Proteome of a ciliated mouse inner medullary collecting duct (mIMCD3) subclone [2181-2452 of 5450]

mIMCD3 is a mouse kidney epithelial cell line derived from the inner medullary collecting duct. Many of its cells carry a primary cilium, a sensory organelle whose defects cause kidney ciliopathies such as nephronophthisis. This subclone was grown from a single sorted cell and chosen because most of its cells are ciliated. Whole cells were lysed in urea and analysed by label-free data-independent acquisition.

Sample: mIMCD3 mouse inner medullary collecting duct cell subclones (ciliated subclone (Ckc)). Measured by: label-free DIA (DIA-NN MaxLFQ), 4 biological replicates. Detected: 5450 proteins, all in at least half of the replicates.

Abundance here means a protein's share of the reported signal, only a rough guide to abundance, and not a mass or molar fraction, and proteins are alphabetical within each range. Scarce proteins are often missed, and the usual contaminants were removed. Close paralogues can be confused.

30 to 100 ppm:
Gene	Accession	Description
Abcc1	O35379	Multidrug resistance-associated protein 1
Abcf3	Q8K268	ATP-binding cassette sub-family F member 3
Acad10	Q8K370	Acyl-CoA dehydrogenase family member 10
Acbd3	Q8BMP6	Golgi resident protein GCP60
Acox1	Q9R0H0	Peroxisomal acyl-coenzyme A oxidase 1
Actr1b	Q8R5C5	Beta-centractin
Adamts1	P97857	A disintegrin and metalloproteinase with thrombospondin motifs 1
Afg3l2	Q8JZQ2	Mitochondrial inner membrane m-AAA protease component AFG3L2
Ahcyl2	Q68FL4	Putative adenosylhomocysteinase 3
Ak4	Q9WUR9	Adenylate kinase 4, mitochondrial
Aldh16a1	Q571I9	Aldehyde dehydrogenase family 16 member A1
Amdhd2	Q8JZV7	N-acetylglucosamine-6-phosphate deacetylase
Ank3	G5E8K5	Ankyrin-3
Apoo	Q9DCZ4	MICOS complex subunit Mic26
Arhgap10	Q6Y5D8	Rho GTPase-activating protein 10
Arid1b	E9Q4N7	AT-rich interactive domain-containing protein 1B
Arih1	Q9Z1K5	E3 ubiquitin-protein ligase ARIH1
Arl6ip1	Q9JKW0	ADP-ribosylation factor-like protein 6-interacting protein 1
Arpin	Q9D0A3	Arpin
Arvcf	P98203	Splicing regulator ARVCF
Ascc3	E9PZJ8	Activating signal cointegrator 1 complex subunit 3
Atad3a	Q925I1	ATPase family AAA domain-containing protein 3A
Atp1b3	P97370	Sodium/potassium-transporting ATPase subunit beta-3
Atp6v1h	Q8BVE3	V-type proton ATPase subunit H
Babam2	Q8K3W0	BRISC and BRCA1-A complex member 2
Baiap2	Q8BKX1	BAR/IMD domain-containing adapter protein 2
Bak1	O08734	Bcl-2 homologous antagonist/killer
Bcl7b	Q921K9	B-cell CLL/lymphoma 7 protein family member B
Carhsp1	Q9CR86	Calcium-regulated heat stable protein 1
Ccdc6	D3YZP9	Coiled-coil domain-containing protein 6
Ccnk	O88874	Cyclin-K
Cd9	P40240	CD9 antigen
Cdc16	Q8R349	Cell division cycle protein 16 homolog
Cggbp1	Q8BHG9	CGG triplet repeat-binding protein 1
Chmp2a	Q9DB34	Charged multivesicular body protein 2a
Clasp1	Q80TV8	CLIP-associating protein 1
Clmn	Q8C5W0	Calmin
Clpx	Q9JHS4	ATP-dependent clpX-like chaperone, mitochondrial
Cmtr1	Q9DBC3	Cap-specific mRNA (nucleoside-2'-O-)-methyltransferase 1
Coasy	Q9DBL7	Bifunctional coenzyme A synthase
Cope	O89079	Coatomer subunit epsilon
Coq6	Q8R1S0	Ubiquinone biosynthesis monooxygenase COQ6, mitochondrial
Cotl1	Q9CQI6	Coactosin-like protein
Cox7a2l	Q61387	Cytochrome c oxidase subunit 7A2-like, mitochondrial
Cp	Q61147	Ceruloplasmin
Cpne3	Q8BT60	Copine-3
Crkl	P47941	Crk-like protein
Ctc1	Q5SUQ9	CST complex subunit CTC1
Cul1	Q9WTX6	Cullin-1
Cul2	Q9D4H8	Cullin-2
Cul3	Q9JLV5	Cullin-3
Dag1	Q62165	Dystroglycan 1
Dazap1	Q9JII5	DAZ-associated protein 1
Dcaf13	Q6PAC3	DDB1- and CUL4-associated factor 13
Dcaf7	P61963	DDB1- and CUL4-associated factor 7
Dcun1d1	Q9QZ73	DCN1-like protein 1
Ddx24	Q9ESV0	ATP-dependent RNA helicase DDX24
Ddx51	Q6P9R1	ATP-dependent RNA helicase DDX51
Ddx52	Q8K301	Probable ATP-dependent RNA helicase DDX52
Dhrs7b	Q99J47	Dehydrogenase/reductase SDR family member 7B
Dis3	Q9CSH3	Exosome complex exonuclease RRP44
Dmd	P11531	Dystrophin
Dnajc11	Q5U458	DnaJ homolog subfamily C member 11
Dnajc2	P54103	DnaJ homolog subfamily C member 2
Dpf2	Q61103	Zinc finger protein ubi-d4
Dpp7	Q9ET22	Dipeptidyl peptidase 2
Dvl2	Q60838	Segment polarity protein dishevelled homolog DVL-2
Dync1li2	Q6PDL0	Cytoplasmic dynein 1 light intermediate chain 2
Dynlt1	P51807	Dynein light chain Tctex-type 1
Ech1	O35459	Delta(3,5)-Delta(2,4)-dienoyl-CoA isomerase, mitochondrial
Echdc1	Q9D9V3	Ethylmalonyl-CoA decarboxylase
Ecpas	Q6PDI5	Proteasome adapter and scaffold protein ECM29
Eea1	Q8BL66	Early endosome antigen 1
Efl1	Q8C0D5	Elongation factor-like GTPase 1
Ehmt2	Q9Z148	Histone-lysine N-methyltransferase EHMT2
Eif4a2	P10630	Eukaryotic initiation factor 4A-II
Epb41l1	Q9Z2H5	Band 4.1-like protein 1
Eps15l1	Q60902	Epidermal growth factor receptor substrate 15-like 1
Fnbp1l	Q8K012	Formin-binding protein 1-like
Fnbp4	Q6ZQ03	Formin-binding protein 4
Foxk1	P42128	Forkhead box protein K1
Fras1	Q80T14	Extracellular matrix organizing protein FRAS1
Fto	Q8BGW1	Alpha-ketoglutarate-dependent dioxygenase FTO
Gadd45gip1	Q9CR59	Large ribosomal subunit protein mL64
Gatad2a	Q8CHY6	Transcriptional repressor p66 alpha
Gatc	Q8CBY0	Glutamyl-tRNA(Gln) amidotransferase subunit C, mitochondrial
Ghitm	Q91VC9	Growth hormone-inducible transmembrane protein
Gigyf2	Q6Y7W8	GRB10-interacting GYF protein 2
Glmp	Q9JHJ3	Glycosylated lysosomal membrane protein
Golga3	P55937	Golgin subfamily A member 3
Gpc4	P51655	Glypican-4
Gpkow	Q56A08	G-patch domain and KOW motifs-containing protein
Grb7	Q03160	Growth factor receptor-bound protein 7
Grsf1	Q8C5Q4	G-rich sequence factor 1
Gstz1	Q9WVL0	Maleylacetoacetate isomerase
Gtf3c2	Q8BL74	General transcription factor 3C polypeptide 2
Gtf3c5	Q8R2T8	General transcription factor 3C polypeptide 5
Gys1	Q9Z1E4	Glycogen [starch] synthase, muscle
Hdac6	Q9Z2V5	Protein deacetylase HDAC6
Hddc2	Q3SXD3	5'-deoxynucleotidase HDDC2
Hexa	P29416	Beta-hexosaminidase subunit alpha
Hibch	Q8QZS1	3-hydroxyisobutyryl-CoA hydrolase, mitochondrial
Hmgb3	O54879	High mobility group protein B3
Hmox2	O70252	Heme oxygenase 2
Hnrnpul1	Q8VDM6	Heterogeneous nuclear ribonucleoprotein U-like protein 1
Hprt1	P00493	Hypoxanthine-guanine phosphoribosyltransferase
Ints1	Q6P4S8	Integrator complex subunit 1
Ints11	Q9CWS4	Integrator complex subunit 11
IntS13	Q8QZV7	Integrator complex subunit 13
Ints3	Q7TPD0	Integrator complex subunit 3
Irgm1	Q60766	Immunity-related GTPase family M protein 1
Isca2	Q9DCB8	Iron-sulfur cluster assembly 2 homolog, mitochondrial
Itga1	Q3V3R4	Integrin alpha-1
Ivns1abp	Q920Q8	Influenza virus NS1A-binding protein homolog
Kiaa1671	Q8BRV5	Uncharacterized protein KIAA1671
Knop1	Q9Z2Q2	Lysine-rich nucleolar protein 1
Krt20	Q9D312	Keratin, type I cytoskeletal 20
Lamp2	P17047	Lysosome-associated membrane glycoprotein 2
Llgl1	Q80Y17	Lethal(2) giant larvae protein homolog 1
Lnpep	Q8C129	Leucyl-cystinyl aminopeptidase
Lrp1	Q91ZX7	Prolow-density lipoprotein receptor-related protein 1
Lrrc58	Q3UGP9	Leucine-rich repeat-containing protein 58
Lrrfip1	Q3UZ39	Leucine-rich repeat flightless-interacting protein 1
LRWD1	Q8BUI3	Leucine-rich repeat and WD repeat-containing protein 1
Lsm1	Q8VC85	U6 snRNA-associated Sm-like protein LSm1
Luzp1	Q8R4U7	Leucine zipper protein 1
Manba	Q8K2I4	Beta-mannosidase
Map3k3	Q61084	Mitogen-activated protein kinase kinase kinase 3
Map4k4	P97820	Mitogen-activated protein kinase kinase kinase kinase 4
Mapre3	Q6PER3	Microtubule-associated protein RP/EB family member 3
Mat2b	Q99LB6	Methionine adenosyltransferase 2 subunit beta
Mbd3	Q9Z2D8	Methyl-CpG-binding domain protein 3
Mccc2	Q3ULD5	Methylcrotonoyl-CoA carboxylase beta chain, mitochondrial
Mcu	Q3UMR5	Calcium uniporter protein, mitochondrial
Med29	Q9DB91	Mediator of RNA polymerase II transcription subunit 29
Mettl16	Q9CQG2	RNA N(6)-adenosine-methyltransferase METTL16
Mia3	Q8BI84	Transport and Golgi organization protein 1 homolog
Mmtag2	Q99LX5	Multiple myeloma tumor-associated protein 2 homolog
Mob1b/Mob1a	Q8BPB0	MOB kinase activator 1B
Mphosph6	Q9D1Q1	M-phase phosphoprotein 6
Mrpl23	O35972	Large ribosomal subunit protein uL23m
Mrps15	Q9DC71	Small ribosomal subunit protein uS15m
Mrps7	Q80X85	Small ribosomal subunit protein uS7m
Mtfr1	Q99MB2	Mitochondrial fission regulator 1
Mylk	Q6PDN3	Myosin light chain kinase, smooth muscle
Naa20	P61600	N-alpha-acetyltransferase 20
Nab2	Q61127	NGFI-A-binding protein 2
Ncstn	P57716	Nicastrin
Ndufa7	Q9Z1P6	NADH dehydrogenase [ubiquinone] 1 alpha subcomplex subunit 7
Ndufa9	Q9DC69	NADH dehydrogenase [ubiquinone] 1 alpha subcomplex subunit 9, mitochondrial
Ndufaf1	Q9CWX2	Complex I intermediate-associated protein 30, mitochondrial
Ndufb10	Q9DCS9	NADH dehydrogenase [ubiquinone] 1 beta subcomplex subunit 10
Ndufc2	Q9CQ54	NADH dehydrogenase [ubiquinone] 1 subunit C2
Ndufs7	Q9DC70	NADH dehydrogenase [ubiquinone] iron-sulfur protein 7, mitochondrial
Nectin2	P32507	Nectin-2
Nedd4l	Q8CFI0	E3 ubiquitin-protein ligase NEDD4-like
Nktr	P30415	NK-tumor recognition protein
Nol9	Q3TZX8	Polynucleotide 5'-hydroxyl-kinase NOL9
Nop14	Q8R3N1	Nucleolar protein 14
Nsa2	Q9CR47	Ribosome biogenesis protein NSA2 homolog
Nsmce1	Q9D720	Non-structural maintenance of chromosomes element 1 homolog
Nsmce2	Q91VT1	E3 SUMO-protein ligase NSE2
Ntmt1	Q8R2U4	N-terminal Xaa-Pro-Lys N-methyltransferase 1
Nucb2	P81117	Nucleobindin-2
Nudcd2	Q9CQ48	NudC domain-containing protein 2
Nudt2	P56380	Bis(5'-nucleosyl)-tetraphosphatase [asymmetrical]
Nup35	Q8R4R6	Nucleoporin NUP35
Paf1	Q8K2T8	RNA polymerase II-associated factor 1 homolog
Pak1ip1	Q9DCE5	p21-activated protein kinase-interacting protein 1
Palm3	A2TJV2	Paralemmin-3
Parva	Q9EPC1	Alpha-parvin
Pax8	Q00288	Paired box protein Pax-8
Pclaf	Q9CQX4	PCNA-associated factor
Pcyox1l	Q8C7K6	Prenylcysteine oxidase 1-like
Pcyt2	Q922E4	Ethanolamine-phosphate cytidylyltransferase
Pdcl	Q9DBX2	Phosducin-like protein
Peg3	Q3URU2	Paternally-expressed gene 3 protein
Pex3	Q9QXY9	Peroxisomal biogenesis factor 3
Pfkm	P47857	ATP-dependent 6-phosphofructokinase, muscle type
Pgrmc1	O55022	Membrane-associated progesterone receptor component 1
Pofut1	Q91ZW2	GDP-fucose protein O-fucosyltransferase 1
Polr1b	P70700	DNA-directed RNA polymerase I subunit RPA2
Polr2d	Q9D7M8	DNA-directed RNA polymerase II subunit RPB4
Pon2	Q62086	Serum paraoxonase/arylesterase 2
Ppil3	Q9D6L8	Peptidyl-prolyl cis-trans isomerase-like 3
Ppil4	Q9CXG3	Peptidyl-prolyl cis-trans isomerase-like 4
Ppp1r11	Q8K1L5	E3 ubiquitin-protein ligase PPP1R11
Ppp1r12c	Q3UMT1	Protein phosphatase 1 regulatory subunit 12C
Ppp2r1b	Q7TNP2	Serine/threonine-protein phosphatase 2A 65 kDa regulatory subunit A beta isoform
Ppp2r5c	Q60996	Serine/threonine-protein phosphatase 2A 56 kDa regulatory subunit gamma isoform
Ppp4c	P97470	Serine/threonine-protein phosphatase 4 catalytic subunit
Ppp4r2	Q0VGB7	Serine/threonine-protein phosphatase 4 regulatory subunit 2
Ppp6r3	Q922D4	Serine/threonine-protein phosphatase 6 regulatory subunit 3
Prpf3	Q922U1	U4/U6 small nuclear ribonucleoprotein Prp3
Psmg2	Q9EST4	Proteasome assembly chaperone 2
Ptges2	Q8BWM0	Prostaglandin E synthase 2
Pus1	Q9WU56	Pseudouridylate synthase 1 homolog
Pym1	Q8CHP5	Partner of Y14 and mago
Q922M7	Q922M7	Ashwin
Rab21	P35282	Ras-related protein Rab-21
Rabl3	Q9D4V7	Rab-like protein 3
Rb1cc1	Q9ESK9	RB1-inducible coiled-coil protein 1
Rbm7	Q9CQT2	RNA-binding protein 7
Rcor1	Q8CFE3	REST corepressor 1
Reps1	O54916	RalBP1-associated Eps domain-containing protein 1
Rhot1	Q8BG51	Mitochondrial Rho GTPase 1
Rlig1	Q8BHN7	RNA ligase 1
Rnf181	Q9CY62	E3 ubiquitin-protein ligase RNF181
Rnf20	Q5DTM8	E3 ubiquitin-protein ligase BRE1A
Rpp30	O88796	Ribonuclease P protein subunit p30
Rtn3	Q9ES97	Reticulon-3
Rwdd4	Q9CPR1	RWD domain-containing protein 4
Safb2	Q80YR5	Scaffold attachment factor B2
Scel	Q9EQG3	Sciellin
Scyl2	Q8CFE4	SCY1-like protein 2
Sec14l1	A8Y5H7	SEC14-like protein 1
Sec16a	E9QAT4	Protein transport protein Sec16A
Sec61a1	P61620	Protein transport protein Sec61 subunit alpha isoform 1
Sema3a	O08665	Semaphorin-3A
Serhl	Q9EPB5	Serine hydrolase-like protein
Setd1a	E9PYH6	Histone-lysine N-methyltransferase SETD1A
Shoc2	O88520	Leucine-rich repeat protein SHOC-2
Shroom3	Q9QXN0	Protein Shroom3
Skic8	Q9ERF3	Superkiller complex protein 8
Slc12a4	Q9JIS8	Solute carrier family 12 member 4
Smarca4	Q3TKT4	SWI/SNF-related matrix-associated actin-dependent regulator of chromatin subfamily A member 4
Smarcd3	Q6P9Z1	SWI/SNF-related matrix-associated actin-dependent regulator of chromatin subfamily D member 3
Snx18	Q91ZR2	Sorting nexin-18
Snx4	Q91YJ2	Sorting nexin-4
Spag9	Q58A65	C-Jun-amino-terminal kinase-interacting protein 4
Sparc	P07214	SPARC
Specc1l	Q2KN98	Cytospin-A
Sra1	Q80VJ2	Steroid receptor RNA activator 1
St14	P56677	Suppressor of tumorigenicity 14 protein homolog
Stom	P54116	Stomatin
Stx3	Q64704	Syntaxin-3
Sumo2	P61957	Small ubiquitin-related modifier 2
Tacc3	Q9JJ11	Transforming acidic coiled-coil-containing protein 3
Taco1	Q8K0Z7	Translational activator of cytochrome c oxidase 1
Tbc1d17	Q8BYH7	TBC1 domain family member 17
Tdrkh	Q80VL1	Tudor and KH domain-containing protein
Thoc7	Q7TMY4	THO complex subunit 7 homolog
Thyn1	Q91YJ3	Thymocyte nuclear protein 1
Timm23	Q9WTQ8	Mitochondrial import inner membrane translocase subunit Tim23
Tmco1	Q921L3	Calcium load-activated calcium channel
Tmem165	P52875	Putative divalent cation/proton antiporter TMEM165
Tmem33	Q9CR67	Transmembrane protein 33
Tollip	Q9QZ06	Toll-interacting protein
Tra2a	Q6PFR5	Transformer-2 protein homolog alpha
Triap1	Q9D8Z2	TP53-regulated inhibitor of apoptosis 1
Trim33	Q99PP7	E3 ubiquitin-protein ligase TRIM33
Ube2g2	P60605	Ubiquitin-conjugating enzyme E2 G2
Ube2h	P62257	Ubiquitin-conjugating enzyme E2 H
Ube3a	O08759	Ubiquitin-protein ligase E3A
Unc119b	Q8C4B4	Protein unc-119 homolog B
Unc45a	Q99KD5	Protein unc-45 homolog A
Usp4	P35123	Ubiquitin carboxyl-terminal hydrolase 4
Utp14b	Q6EJB6	U3 small nucleolar RNA-associated protein 14 homolog B
Utp15	Q8C7V3	U3 small nucleolar RNA-associated protein 15 homolog
Vma22	Q8VE99	Vacuolar ATPase assembly protein VMA22
Vps11	Q91W86	Vacuolar protein sorting-associated protein 11 homolog
Vps33a	Q9D2N9	Vacuolar protein sorting-associated protein 33A
Wdr20	Q9D5R2	WD repeat-containing protein 20
Wdr33	Q8K4P0	pre-mRNA 3' end processing protein WDR33
Wdr75	Q3U821	WD repeat-containing protein 75
Wdr89	Q9D0R9	WD repeat-containing protein 89
Wfdc2	Q9DAU7	WAP four-disulfide core domain protein 2
Yju2	Q9D6J3	Splicing factor YJU2
Ythdc1	E9Q5K9	YTH domain-containing protein 1
Zc3hc1	Q80YV2	Zinc finger C3HC-type protein 1
Zpr1	Q62384	Zinc finger protein ZPR1
Zwint	Q9CQU5	Outer kinetochore KNL1 complex subunit ZWINT